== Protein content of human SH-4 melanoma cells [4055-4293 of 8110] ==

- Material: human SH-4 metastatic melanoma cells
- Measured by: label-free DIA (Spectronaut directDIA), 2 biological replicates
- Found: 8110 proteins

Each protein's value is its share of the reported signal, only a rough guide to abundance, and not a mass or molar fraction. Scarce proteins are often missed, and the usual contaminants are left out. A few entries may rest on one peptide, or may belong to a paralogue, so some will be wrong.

4055. GNPAT: 26 ppm
4056. ATL3: 26 ppm
4057. ALKBH5: 26 ppm
4058. IER3IP1: 26 ppm
4059. ACAD8: 26 ppm
4060. UCKL1: 26 ppm
4061. NIT1: 26 ppm
4062. PLP1: 26 ppm
4063. WIPF1: 26 ppm
4064. LRCH4: 26 ppm
4065. RBM33: 26 ppm
4066. TERF2IP: 26 ppm
4067. PLPP3: 26 ppm
4068. RCOR3: 26 ppm
4069. GEMIN4: 26 ppm
4070. NDRG2: 26 ppm
4071. RPAP1: 26 ppm
4072. RNF7: 26 ppm
4073. CCDC9: 26 ppm
4074. RABEP2: 26 ppm
4075. PALM2AKAP2: 26 ppm
4076. CCDC137: 26 ppm
4077. RUSF1: 26 ppm
4078. PECR: 26 ppm
4079. UTP25: 26 ppm
4080. INTS13: 26 ppm
4081. H6PD: 26 ppm
4082. MTFP1: 26 ppm
4083. TRIM11: 26 ppm
4084. POLR3F: 26 ppm
4085. PARVB: 26 ppm
4086. MPDZ: 26 ppm
4087. PDPK1: 26 ppm
4088. ARHGEF11: 26 ppm
4089. RABIF: 26 ppm
4090. BOD1: 26 ppm
4091. MRPL40: 26 ppm
4092. SPAG6: 25 ppm
4093. MVK: 25 ppm
4094. RAB11FIP5: 25 ppm
4095. PTRH1: 25 ppm
4096. EXOC6: 25 ppm
4097. UEVLD: 25 ppm
4098. SFXN4: 25 ppm
4099. PSMG3: 25 ppm
4100. KYAT1: 25 ppm
4101. B4GAT1: 25 ppm
4102. VMA22: 25 ppm
4103. MID1IP1: 25 ppm
4104. TMEM102: 25 ppm
4105. DNMT3A: 25 ppm
4106. GTF2H4: 25 ppm
4107. INTS14: 25 ppm
4108. RIPOR1: 25 ppm
4109. PEX16: 25 ppm
4110. NADK2: 25 ppm
4111. TELO2: 25 ppm
4112. LAPTM4B: 25 ppm
4113. SLBP: 25 ppm
4114. GABPA: 25 ppm
4115. CCP110: 25 ppm
4116. POLE4: 25 ppm
4117. TM7SF3: 25 ppm
4118. GTF2H2/GTF2H2C: 25 ppm
4119. GCC1: 25 ppm
4120. PLEKHA5: 25 ppm
4121. CISD1: 25 ppm
4122. MOCS1: 25 ppm
4123. MBP: 25 ppm
4124. RAB24: 25 ppm
4125. SRPRA: 25 ppm
4126. LUZP1: 25 ppm
4127. OSBPL10: 25 ppm
4128. SLC39A14: 25 ppm
4129. TTC27: 25 ppm
4130. NOC3L: 25 ppm
4131. YIF1B: 25 ppm
4132. FER: 25 ppm
4133. JPH2: 25 ppm
4134. SLC2A3: 25 ppm
4135. VPS35L: 25 ppm
4136. TRIM47: 25 ppm
4137. WDR4: 25 ppm
4138. MVB12A: 25 ppm
4139. MLF2: 25 ppm
4140. SSH3: 25 ppm
4141. FZD7: 25 ppm
4142. SBNO1: 25 ppm
4143. TRAF2: 25 ppm
4144. EIF1AX: 25 ppm
4145. COL5A3: 25 ppm
4146. ATF7: 25 ppm
4147. USP32: 25 ppm
4148. HSPA13: 25 ppm
4149. RAB29: 25 ppm
4150. MAPKAPK2: 25 ppm
4151. MON2: 25 ppm
4152. EFL1: 25 ppm
4153. ATP9A: 25 ppm
4154. MYOM1: 25 ppm
4155. BMP2K: 25 ppm
4156. GOLPH3L: 25 ppm
4157. BET1L: 25 ppm
4158. HRAS: 25 ppm
4159. SGTB: 25 ppm
4160. SLC35B4: 25 ppm
4161. ARSB: 25 ppm
4162. KDELR2: 25 ppm
4163. C2CD5: 25 ppm
4164. FARS2: 25 ppm
4165. OTULIN: 24 ppm
4166. TMX2: 24 ppm
4167. STK11IP: 24 ppm
4168. XPO6: 24 ppm
4169. DSG2: 24 ppm
4170. PPP1R21: 24 ppm
4171. SMAD2: 24 ppm
4172. INTS9: 24 ppm
4173. REXO4: 24 ppm
4174. PRKAR2B: 24 ppm
4175. COLGALT2: 24 ppm
4176. TBC1D10A: 24 ppm
4177. SAMD9: 24 ppm
4178. SNRNP27: 24 ppm
4179. SLC25A46: 24 ppm
4180. GMNN: 24 ppm
4181. TAB1: 24 ppm
4182. LONRF2: 24 ppm
4183. LTN1: 24 ppm
4184. C9orf78: 24 ppm
4185. WDR48: 24 ppm
4186. NDUFAF5: 24 ppm
4187. ACSS1: 24 ppm
4188. CDKN2AIPNL: 24 ppm
4189. WIPF2: 24 ppm
4190. HMG20B: 24 ppm
4191. HOMER3: 24 ppm
4192. DDA1: 24 ppm
4193. RBMS2: 24 ppm
4194. SLC25A35: 24 ppm
4195. LYSMD2: 24 ppm
4196. FBN1: 24 ppm
4197. PPTC7: 24 ppm
4198. GNL2: 24 ppm
4199. POLR2D: 24 ppm
4200. PCTP: 24 ppm
4201. URI1: 24 ppm
4202. MMTAG2: 24 ppm
4203. GPN1: 24 ppm
4204. CHD6: 24 ppm
4205. OSTM1: 24 ppm
4206. VPS8: 24 ppm
4207. RAB12: 24 ppm
4208. BPGM: 24 ppm
4209. ITGA2: 24 ppm
4210. WLS: 24 ppm
4211. GEMIN6: 24 ppm
4212. PTK7: 24 ppm
4213. CHD3: 24 ppm
4214. CDC42BPB: 24 ppm
4215. GNPDA2: 24 ppm
4216. THG1L: 24 ppm
4217. TMF1: 24 ppm
4218. PARL: 24 ppm
4219. GOLGA3: 24 ppm
4220. SLU7: 24 ppm
4221. ALDH1A2: 24 ppm
4222. PRKAG1: 24 ppm
4223. ARHGAP18: 24 ppm
4224. CLCN3: 24 ppm
4225. PRORP: 24 ppm
4226. ABT1: 24 ppm
4227. UPF2: 24 ppm
4228. BMI1: 24 ppm
4229. SLC25A17: 24 ppm
4230. DDX52: 24 ppm
4231. KTI12: 24 ppm
4232. TXN2: 24 ppm
4233. AVEN: 24 ppm
4234. PAG1: 24 ppm
4235. IREB2: 24 ppm
4236. INTS4: 24 ppm
4237. FN3K: 24 ppm
4238. GGPS1: 24 ppm
4239. MFN2: 24 ppm
4240. VSNL1: 24 ppm
4241. MTHFD1L: 24 ppm
4242. METTL1: 24 ppm
4243. OPLAH: 23 ppm
4244. ABCB10: 23 ppm
4245. CTSL: 23 ppm
4246. TBC1D10B: 23 ppm
4247. SLC12A7: 23 ppm
4248. MAN1A2: 23 ppm
4249. BAG5: 23 ppm
4250. ZZEF1: 23 ppm
4251. SPRYD7: 23 ppm
4252. BCKDHB: 23 ppm
4253. NUDT12: 23 ppm
4254. FASTKD1: 23 ppm
4255. BET1: 23 ppm
4256. FLNC: 23 ppm
4257. ERCC2: 23 ppm
4258. SMG9: 23 ppm
4259. TTC19: 23 ppm
4260. PLGRKT: 23 ppm
4261. GOLGA1: 23 ppm
4262. TMA16: 23 ppm
4263. METTL13: 23 ppm
4264. GCFC2: 23 ppm
4265. MSRA: 23 ppm
4266. PCLO: 23 ppm
4267. SLC12A4: 23 ppm
4268. DIDO1: 23 ppm
4269. BIRC7: 23 ppm
4270. PTGR1: 23 ppm
4271. GTF2H1: 23 ppm
4272. RPP25: 23 ppm
4273. PCGF2: 23 ppm
4274. DCAKD: 23 ppm
4275. GGT7: 23 ppm
4276. MORF4L1: 23 ppm
4277. TIA1: 23 ppm
4278. STX16: 23 ppm
4279. YJU2: 23 ppm
4280. PHLDA1: 23 ppm
4281. RSBN1L: 23 ppm
4282. FOXRED1: 23 ppm
4283. RPUSD3: 23 ppm
4284. PLA2G4A: 23 ppm
4285. PRC1: 23 ppm
4286. MLST8: 23 ppm
4287. TJP1: 23 ppm
4288. MFAP1: 23 ppm
4289. CEP97: 23 ppm
4290. HELZ: 23 ppm
4291. INPP1: 23 ppm
4292. TBC1D17: 23 ppm
4293. OXR1: 23 ppm